## PALLD – Palladin isoform X1 in Sus scrofa [F1RIW3]

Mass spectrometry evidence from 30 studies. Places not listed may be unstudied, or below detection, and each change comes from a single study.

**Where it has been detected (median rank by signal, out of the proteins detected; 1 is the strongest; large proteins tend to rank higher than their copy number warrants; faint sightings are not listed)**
  artery | rank 180 of 2100 (1 study)
  lung lower lobe | rank 310 of 3200 (1 study)
  lung upper lobe | rank 330 of 2900 (1 study)
  lung | rank 510 of 2800 (2 studies, 400 to 630)
  granulosa cells | rank 600 of 3700 (2 studies, 360 to 850)
  skeletal muscle | rank 610 of 3000 (1 study)
  fermented sausage (Sus scrofa with Lactococcus lactis) | rank 540 of 1900 (1 study)
  lung | rank 840 of 4200 (2 studies, 760 to 910)
  endometrium | rank 1100 of 5100 (1 study)
  small intestine submucosa | rank 590 of 1300 (1 study)
  breast | rank 760 of 2200 (1 study)
  IPEC-J2 cells (Sus scrofa with Salmonella enterica) | rank 750 of 2100 (1 study)
  skeletal muscle | rank 500 of 780 (1 study)
  longissimus dorsi muscle | rank 1300 of 5100 (1 study)
  jejunum (Sus scrofa domesticus with Porcine epidemic diarrhea virus) | rank 660 of 1300 (1 study)
  jejunum | rank 710 of 1300 (1 study)
  cerebral cortex | rank 1500 of 4600 (1 study)
  heart | rank 1200 of 2400 (1 study)
  heart | rank 950 of 1400 (1 study)
  caudate nucleus | rank 1800 of 5100 (1 study)
  vocal fold | rank 1100 of 1600 (1 study)
  IPEC-J2 cells | rank 1200 of 2000 (1 study)
  ileum | rank 1600 of 3300 (1 study)
  left atrium | rank 2000 of 5200 (1 study)
  liver | rank 2100 of 5600 (1 study)
  right atrium | rank 2100 of 5200 (1 study)
  right ventricle | rank 2100 of 5000 (1 study)
  left ventricle | rank 2200 of 5000 (1 study)
  pituitary gland | rank 2500 of 6400 (1 study)
  cecum | rank 1900 of 3500 (1 study)
  duodenum | rank 1900 of 3500 (1 study)
  pancreas | rank 2700 of 6500 (2 studies, 2000 to 3400)
  heart left ventricle | rank 2100 of 3500 (1 study)
  stomach pylorus | rank 2000 of 3000 (1 study)
  pancreatic ductal organoids | rank 3300 of 8300 (1 study)
  anterior pituitary cells | rank 3000 of 6400 (1 study)
  kidney | rank 2300 of 3300 (1 study)

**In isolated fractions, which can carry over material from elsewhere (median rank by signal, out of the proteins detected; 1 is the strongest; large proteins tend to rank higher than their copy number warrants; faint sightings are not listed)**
  artery, decellularized extracellular matrix | rank 260 of 2400 (1 study)
  stomach, decellularized extracellular matrix | rank 170 of 660 (1 study)
  small intestine, decellularized extracellular matrix | rank 200 of 730 (1 study)

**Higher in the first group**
  6 months vs 0 months old, large-body Lijiang pigs [longissimus dorsi muscle of large-body Lijiang pigs]: 1.8-fold (n=3)